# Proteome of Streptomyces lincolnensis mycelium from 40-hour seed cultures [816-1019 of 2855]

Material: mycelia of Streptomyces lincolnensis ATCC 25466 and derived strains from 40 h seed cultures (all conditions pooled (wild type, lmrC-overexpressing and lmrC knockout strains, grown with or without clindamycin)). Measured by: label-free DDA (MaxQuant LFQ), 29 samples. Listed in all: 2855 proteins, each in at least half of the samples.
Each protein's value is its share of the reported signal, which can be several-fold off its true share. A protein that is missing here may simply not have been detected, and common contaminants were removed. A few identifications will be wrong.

menG (Demethylmenaquinone methyltransferase OS) [A0A1B1MEW4] | 0.019%
SLINC_4338 (Hydrolase OS) [A0A1B1MDU1] | 0.019%
uvrA (UvrABC system protein A OS) [A0A1B1M749] | 0.019%
SLINC_4781 (L-aspartate oxidase OS) [A0A1B1MEF4] | 0.019%
SLINC_5911 (Oligopeptide ABC transporter ATP-binding protein OS) [A0A1B1MHP2] | 0.019%
SLINC_6783 (Allantoinase OS) [A0A1B1MKG7] | 0.019%
SLINC_0501 (Phosphotransferase OS) [A0A1B1M257] | 0.019%
rpmG (50S ribosomal protein L33 OS) [A0A1B1MF90] | 0.019%
SLINC_3954 (Uncharacterized protein) [A0A1B1MC35] | 0.019%, detected in 28 of 29
SLINC_8064 (Phosphoglucomutase OS) [A0A1B1MNZ2] | 0.019%
SLINC_2428 (Methyltransferase OS) [A0A1B1M8C7] | 0.019%
SLINC_0547 (Acetyltransferase OS) [A0A1B1M291] | 0.019%
SLINC_2019 (Prephenate dehydrogenase OS) [A0A1B1M734] | 0.019%
SLINC_4388 (Nucleoside hydrolase OS) [A0A1B1MDZ0] | 0.019%
SLINC_3562 (Sensor histidine kinase OS) [A0A1B1MAX3] | 0.019%
SLINC_4973 (NADPH-dependent FMN reductase-like domain-containing protein) [A0A1B1MFB1] | 0.019%
SLINC_2115 (Cob(I)yrinic acid a,c-diamide adenosyltransferase OS) [A0A1B1M6R6] | 0.019%
SLINC_1746 (Lipoprotein OS) [A0A1B1M5P0] | 0.019%
SLINC_6407 (3-ketoacyl-CoA thiolase/acetyl-CoA acetyltransferase OS) [A0A1B1MJ47] | 0.018%
SLINC_1742 (Uroporphyrin-III methyltransferase OS) [A0A1B1M5M2] | 0.018%
SLINC_5768 (Two-component system response regulator OS) [A0A1B1MHW7] | 0.018%
SLINC_5351 (Spermatogenesis-associated protein 20-like TRX domain-containing protein) [A0A1B1MG24] | 0.018%
argC (N-acetyl-gamma-glutamyl-phosphate reductase OS) [A0A1B1M5S9] | 0.018%
lgt (Prolipoprotein diacylglyceryl transferase OS) [A0A1B1M812] | 0.018%
clpX (ATP-dependent Clp protease ATP-binding subunit ClpX OS) [A0A1B1M9W2] | 0.018%
SLINC_0438 (Oxidoreductase OS) [A0A1B1M2L3] | 0.018%
SLINC_4296 (Serine/threonine protein kinase OS) [A0A1B1MD10] | 0.018%
SLINC_2470 (Uncharacterized protein) [A0A1B1M845] | 0.018%
SLINC_5986 (Histidine kinase OS) [A0A1B1MHX8] | 0.018%
SLINC_2325 (Branched-chain amino acid ABC transporter permease protein OS) [A0A1B1M7C8] | 0.018%
argD (Acetylornithine aminotransferase OS) [A0A1B1M5Q2] | 0.018%
SLINC_3267 (UPF0303 protein SLINC_3267 OS) [A0A1B1MA32] | 0.018%
SLINC_4012 (Acetyltransferase OS) [A0A1B1MC77] | 0.018%
SLINC_1556 (ABC transporter substrate-binding periplasmic transport OS) [A0A1B1M555] | 0.018%, detected in 25 of 29
SLINC_2481 (Cytochrome C heme-binding subunit OS) [A0A1B1M7T9] | 0.018%
SLINC_5816 (Phosphate acetyltransferase OS) [A0A1B1MHF4] | 0.018%
SLINC_3313 (Uncharacterized protein) [A0A1B1MAN2] | 0.018%
murD (UDP-N-acetylmuramoylalanine--D-glutamate ligase OS) [A0A1B1M7N5] | 0.018%
SLINC_4999 (Inner membrane component domain-containing protein) [A0A1B1MFD4] | 0.018%, detected in 25 of 29
SLINC_4336 (Uncharacterized protein) [A0A1B1MD47] | 0.017%
SLINC_2900 (Isoprenyl transferase OS) [A0A1B1M9C9] | 0.017%
SLINC_0950 (DeoR family transcriptional regulator OS) [A0A1B1M3W4] | 0.017%
SLINC_7571 (Benzaldehyde dehydrogenase OS) [A0A1B1MMF9] | 0.017%
purK (N5-carboxyaminoimidazole ribonucleotide synthase OS) [A0A1B1MAN8] | 0.017%
SLINC_5201 (Oxidoreductase OS) [A0A1B1MFL3] | 0.017%
SLINC_2326 (Branched-chain amino acid ABC transporter ATP-binding protein OS) [A0A1B1M7C5] | 0.017%, detected in 28 of 29
SLINC_1140 (Hydrogenase OS) [A0A1B1M4F2] | 0.017%
SLINC_2307 (Uncharacterized protein) [A0A1B1M7C6] | 0.017%, detected in 23 of 29
SLINC_1803 (Uncharacterized protein) [A0A1B1M6C5] | 0.017%
SLINC_0192 (Putative lactoylglutathione lyase OS) [A0A1B1M199] | 0.017%
hemC (Porphobilinogen deaminase OS) [A0A1B1M1V3] | 0.017%
SLINC_5522 (Cytokinin riboside 5-monophosphate phosphoribohydrolase OS) [A0A1B1MGJ9] | 0.017%
SLINC_5909 (ABC transporter permease protein OS) [A0A1B1MI01] | 0.017%
SLINC_6798 (3-oxoadipate enol-lactone hydrolase OS) [A0A1B1MKU5] | 0.017%
SLINC_6035 (Uncharacterized protein) [A0A1B1MI45] | 0.017%
SLINC_7791 (Hydrolase OS) [A0A1B1MN35] | 0.017%, detected in 27 of 29
SLINC_5328 (Glyoxalase family protein OS) [A0A1B1MGN7] | 0.017%, detected in 26 of 29
SLINC_4413 (Zn-dependent hydrolase of the beta-lactamase fold-like protein OS) [A0A1B1MDQ9] | 0.017%
SLINC_2543 (Glutamine synthetase OS) [A0A1B1M8J5] | 0.017%
SLINC_5910 (Oligopeptide ABC transporter ATP-binding protein OS) [A0A1B1MHT4] | 0.017%
fmt (Methionyl-tRNA formyltransferase OS) [A0A1B1M5G4] | 0.017%
SLINC_3529 (ABC transporter integral membrane protein OS) [A0A1B1MB80] | 0.017%
SLINC_1153 (Uncharacterized protein) [A0A1B1M4L7] | 0.017%, detected in 28 of 29
SLINC_4595 (Uncharacterized protein) [A0A1B1MDW5] | 0.017%
SLINC_5241 (Succinate dehydrogenase cytochrome b-556 subunit OS) [A0A1B1MFQ6] | 0.017%, detected in 28 of 29
SLINC_4967 (Isoprenyl diphosphate synthase OS) [A0A1B1MF51] | 0.017%
SLINC_2424 (Regulatory protein OS) [A0A1B1M7N3] | 0.017%
SLINC_5943 (Acetolactate synthase 3 regulatory subunit OS) [A0A1B1MI18] | 0.017%
disA (DNA integrity scanning protein DisA OS) [A0A1B1MEN4] | 0.017%
SLINC_7748 (Putative glucose-1-phosphate thymidylyltransferase OS) [A0A1B1MNK0] | 0.017%
ftsY (Signal recognition particle receptor FtsY OS) [A0A1B1MI31] | 0.017%
thrB (Homoserine kinase OS) [A0A1B1MH82] | 0.017%
SLINC_6349 (Phosphatase OS) [A0A1B1MJ95] | 0.017%
SLINC_4591 (Aminotransferase OS) [A0A1B1MDW3] | 0.017%
murC (UDP-N-acetylmuramate--L-alanine ligase OS) [A0A1B1MJB4] | 0.017%
lipB (Octanoyltransferase OS) [A0A1B1M8M4] | 0.017%
SLINC_7100 (Proline racemase OS) [A0A1B1ML77] | 0.017%, detected in 21 of 29
ppk (Polyphosphate kinase OS) [A0A1B1MC66] | 0.017%
SLINC_2117 (Precorrin-2 C20-methyltransferase OS) [A0A1B1M6S7] | 0.017%
SLINC_4198 (Hydrolase OS) [A0A1B1MDE9] | 0.017%
dcd (dCTP deaminase, dUMP-forming OS) [A0A1B1ME61] | 0.017%
SLINC_2988 (Integral membrane protein OS) [A0A1B1M9Z3] | 0.017%
galK (Galactokinase OS) [A0A1B1MBC3] | 0.016%
SLINC_5638 (RNA polymerase sigma factor OS) [A0A1B1MHJ2] | 0.016%
trpA (Tryptophan synthase alpha chain OS) [A0A1B1M7H2] | 0.016%
SLINC_2754 (Sugar-transport ATP binding protein OS) [A0A1B1M8M1] | 0.016%, detected in 26 of 29
SLINC_4286 (Regulatory protein OS) [A0A1B1MD00] | 0.016%, detected in 28 of 29
SLINC_4755 (Coenzyme F420 biosynthesis-associated protein) [A0A1B1MEC9] | 0.016%
SLINC_6146 (Regulator, BldB OS) [A0A1B1MIE3] | 0.016%
SLINC_1103 (ABC-type multidrug transport system, ATPase component OS) [A0A1B1M4G5] | 0.016%, detected in 27 of 29
SLINC_2454 (Esterase/lipase OS) [A0A1B1M7R4] | 0.016%
SLINC_5309 (Propionyl-CoA carboxylase complex B subunit OS) [A0A1B1MG90] | 0.016%
SLINC_3948 (Glycine cleavage T protein OS) [A0A1B1MCQ5] | 0.016%
SLINC_4696 (Anti-sigma factor OS) [A0A1B1ME63] | 0.016%
SLINC_5665 (Arginine/ornithine transport permease OS) [A0A1B1MH01] | 0.016%
mqnC (Cyclic dehypoxanthine futalosine synthase OS) [A0A1B1MF76] | 0.016%
SLINC_4939 (Electron transfer oxidoreductase OS) [A0A1B1MF78] | 0.016%
gpsA (Glycerol-3-phosphate dehydrogenase) [A0A1B1MI22] | 0.016%
SLINC_1639 (Hydrolase OS) [A0A1B1M608] | 0.016%
SLINC_5526 (2-cyclohexenylcarbonyl CoA isomerase OS) [A0A1B1MGK2] | 0.016%
SLINC_2216 (SUF system FeS assembly protein OS) [A0A1B1M713] | 0.016%
SLINC_1277 (Acyl-CoA thioesterase OS) [A0A1B1M4A2] | 0.016%
SLINC_2423 (Carbonic anhydrase OS) [A0A1B1M874] | 0.016%
SLINC_4407 (Multidomain-containing protein family OS) [A0A1B1MDJ2] | 0.016%, detected in 23 of 29
SLINC_7279 (Oxidoreductase OS) [A0A1B1MLT4] | 0.016%, detected in 28 of 29
SLINC_4888 (Phosphoglycerate mutase OS) [A0A1B1MFE7] | 0.016%
SLINC_1811 (Phenylacetaldehyde dehydrogenase OS) [A0A1B1M5X8] | 0.016%
SLINC_0849 (Monooxygenase OS) [A0A1B1M3T6] | 0.016%, detected in 28 of 29
SLINC_2469 (Uncharacterized protein) [A0A1B1M8A1] | 0.016%, detected in 26 of 29
SLINC_1618 (Acyl-CoA dehydrogenase OS) [A0A1B1M628] | 0.016%
SLINC_1977 (Acetyltransferase OS) [A0A1B1M6D5] | 0.016%
SLINC_2746 (Oxidoreductase OS) [A0A1B1M8K9] | 0.016%
SLINC_6819 (Phenylhydantoinase OS) [A0A1B1MKI1] | 0.016%, detected in 25 of 29
SLINC_6348 (Small RNA 2'-O-methyltransferase) [A0A1B1MJK9] | 0.016%
SLINC_5897 (Putative acyl-CoA dehydrogenase OS) [A0A1B1MHQ5] | 0.015%
SLINC_6818 (Hydrolase OS) [A0A1B1MKW6] | 0.015%, detected in 22 of 29
SLINC_2848 (ABC transporter ATP-binding protein OS) [A0A1B1M9J1] | 0.015%
SLINC_6249 (DNA topoisomerase (ATP-hydrolyzing) OS) [A0A1B1MIZ8] | 0.015%
SLINC_4323 (Quinone oxidoreductase OS) [A0A1B1MDH7] | 0.015%
SLINC_2679 (Uncharacterized protein) [A0A1B1M8V6] | 0.015%
SLINC_1542 (Putative phenazine biosynthesis protein OS) [A0A1B1M535] | 0.015%
SLINC_4112 (Uncharacterized protein) [A0A1B1MCH3] | 0.015%, detected in 24 of 29
SLINC_3820 (Uncharacterized protein) [A0A1B1MBY4] | 0.015%
SLINC_2677 (Integral membrane protein OS) [A0A1B1M8E2] | 0.015%
SLINC_0843 (Aldolase OS) [A0A1B1M3Q7] | 0.015%
SLINC_3188 (Acetolactate synthase OS) [A0A1B1MAJ2] | 0.015%
SLINC_2939 (Adenine deaminase OS) [A0A1B1M9L4] | 0.015%
SLINC_2071 (3-phosphoserine phosphatase OS) [A0A1B1M6M5] | 0.015%
SLINC_3236 (Uncharacterized protein) [A0A1B1MA01] | 0.015%, detected in 27 of 29
cobQ (Cobyric acid synthase OS) [A0A1B1M6T3] | 0.015%
obg (GTPase Obg) [A0A1B1M9B3] | 0.015%
SLINC_3537 (Uncharacterized protein) [A0A1B1MAX2] | 0.015%
SLINC_2756 (Aldose 1-epimerase OS) [A0A1B1M8L8] | 0.015%, detected in 26 of 29
SLINC_3487 (Allantoate amidohydrolase OS) [A0A1B1MAR4] | 0.015%, detected in 26 of 29
ribH (6,7-dimethyl-8-ribityllumazine synthase OS) [A0A1B1M5U5] | 0.015%
SLINC_6848 (ABC transporter solute-bing protein OS) [A0A1B1ML01] | 0.015%
leuB (3-isopropylmalate dehydrogenase OS) [A0A1B1MHU7] | 0.015%
SLINC_5275 (Sugar ABC transporter integral membrane protein OS) [A0A1B1MFV8] | 0.015%
SLINC_6800 (Exonuclease OS) [A0A1B1MKB8] | 0.015%
SLINC_3957 (alpha-amylase) [A0A1B1MC64] | 0.015%
hflX (GTPase HflX) [A0A1B1MIK2] | 0.015%
SLINC_3561 (Uncharacterized protein) [A0A1B1MAX6] | 0.015%
SLINC_3729 (TetR-family transcriptional regulator OS) [A0A1B1MBS4] | 0.015%
SLINC_4201 (ABC transporter ATP-binding protein OS) [A0A1B1MCR9] | 0.015%
SLINC_6284 (Uncharacterized protein) [A0A1B1MIS9] | 0.015%
SLINC_2191 (1-aminocyclopropane-1-carboxylate deaminase OS) [A0A1B1M6Z9] | 0.015%, detected in 28 of 29
SLINC_6149 (Protease OS) [A0A1B1MIP6] | 0.015%
SLINC_5664 (ATP-binding protein OS) [A0A1B1MH22] | 0.015%
SLINC_0757 (Uncharacterized protein) [A0A1B1M2U0] | 0.015%
SLINC_5940 (Dehydrogenase OS) [A0A1B1MHW8] | 0.015%
SLINC_4664 (Secreted protein OS) [A0A1B1ME45] | 0.015%
SLINC_6756 (Uncharacterized protein) [A0A1B1MK41] | 0.015%
ispH (4-hydroxy-3-methylbut-2-enyl diphosphate reductase OS) [A0A1B1MGH3] | 0.015%
SLINC_3411 (Two-component system response regulator OS) [A0A1B1MAH3] | 0.015%
glgC (Glucose-1-phosphate adenylyltransferase OS) [A0A1B1MLV8] | 0.015%, detected in 25 of 29
SLINC_0477 (Uncharacterized protein) [A0A1B1M225] | 0.015%, detected in 28 of 29
SLINC_2377 (Uncharacterized protein) [A0A1B1M7J2] | 0.015%
fbiA (2-phospho-L-lactate transferase OS) [A0A1B1MAK9] | 0.014%
SLINC_1385 (Ornithine aminotransferase OS) [A0A1B1M4N8] | 0.014%
SLINC_6291 (DNA methylase OS) [A0A1B1MIS3] | 0.014%
SLINC_2327 (Branched-chain amino acid ABC transporter ATP-binding protein OS) [A0A1B1M7E5] | 0.014%
SLINC_3008 (Stress response protein OS) [A0A1B1MA07] | 0.014%
SLINC_3818 (Uncharacterized protein) [A0A1B1MCB4] | 0.014%
SLINC_6664 (Radical SAM domain-containing Fe-S protein OS) [A0A1B1MJW4] | 0.014%
SLINC_4890 (Uncharacterized protein) [A0A1B1MEW2] | 0.014%
rbpA (RNA polymerase-binding protein RbpA OS) [A0A1B1M5A0] | 0.014%
SLINC_4849 (Oxidoreductase OS) [A0A1B1MEY2] | 0.014%
ddl (D-alanine--D-alanine ligase OS) [A0A1B1MHY6] | 0.014%
SLINC_3091 (Magnesium or manganese-dependent protein phosphatase OS) [A0A1B1M9K3] | 0.014%
SLINC_6799 (Uncharacterized protein) [A0A1B1MKH1] | 0.014%
SLINC_1736 (Uncharacterized protein) [A0A1B1M5N0] | 0.014%
pdxT (Pyridoxal 5-phosphate synthase subunit PdxT OS) [A0A1B1M5K1] | 0.014%
SLINC_1925 (TetR-family transcriptional regulator OS) [A0A1B1M697] | 0.014%
SLINC_3570 (Secreted protein OS) [A0A1B1MB86] | 0.014%, detected in 28 of 29
SLINC_3150 (IolC protein OS) [A0A1B1MA40] | 0.014%, detected in 28 of 29
SLINC_6160 (Histidine kinase OS) [A0A1B1MII7] | 0.014%
SLINC_1370 (TetR family transcriptional regulator OS) [A0A1B1M532] | 0.014%
SLINC_5822 (Flavin nucleotide binding protein OS) [A0A1B1MHD9] | 0.014%, detected in 27 of 29
SLINC_1098 (Uncharacterized protein) [A0A1B1M4J8] | 0.014%
SLINC_2549 (Tetratrico peptide repeat group 5 domain-containing protein) [A0A1B1M8H8] | 0.014%
SLINC_2942 (Tricorn protease homolog OS) [A0A1B1M961] | 0.014%
SLINC_3861 (Threonine synthase OS) [A0A1B1MBS9] | 0.014%
SLINC_3387 (Secreted protein) [A0A1B1MAF5] | 0.014%, detected in 24 of 29
SLINC_6262 (FAD-dependent oxidoreductase OS) [A0A1B1MIL7] | 0.014%
SLINC_0377 (MarR family transcriptional regulator OS) [A0A1B1M1S1] | 0.014%
SLINC_5619 (Ribonucleoside-diphosphate reductase OS) [A0A1B1MH63] | 0.014%
lysA (Diaminopimelate decarboxylase OS) [A0A1B1MHG2] | 0.014%
hisC (Histidinol-phosphate aminotransferase OS) [A0A1B1M7K2] | 0.014%
SLINC_0218 (Transcriptional regulator OS) [A0A1B1M1Z6] | 0.014%
dapB (4-hydroxy-tetrahydrodipicolinate reductase OS) [A0A1B1MIH7] | 0.014%
SLINC_0483 (Beta-lactamase OS) [A0A1B1M2Q2] | 0.014%
SLINC_2635 (GTP cyclohydrolase 1 type 2 homolog) [A0A1B1M8A4] | 0.014%
SLINC_7873 (FAD-binding domain-containing protein) [A0A1B1MNI6] | 0.014%, detected in 27 of 29
SLINC_3616 (Penicillin acylase OS) [A0A1B1MB31] | 0.014%
SLINC_3406 (Uncharacterized protein) [A0A1B1MAG9] | 0.014%
apt (Adenine phosphoribosyltransferase OS) [A0A1B1M659] | 0.014%
SLINC_7614 (Phenylacetic acid degradation protein PaaC OS) [A0A1B1MMN2] | 0.014%, detected in 28 of 29
SLINC_7686 (Putative ribose-phosphate pyrophosphokinase OS) [A0A1B1MMS4] | 0.014%
SLINC_3662 (Thioredoxin reductase OS) [A0A1B1MB69] | 0.014%
SLINC_2531 (Integral membrane protein OS) [A0A1B1M7Y8] | 0.014%
SLINC_1715 (HIT family protein OS) [A0A1B1M5M0] | 0.014%
nucS (Endonuclease NucS OS) [A0A1B1MHB4] | 0.014%
nadA (Quinolinate synthase A OS) [A0A1B1M8E7] | 0.014%
A0A1B1MDC5 (Alkyl hydroperoxide reductase AhpD OS) | 0.014%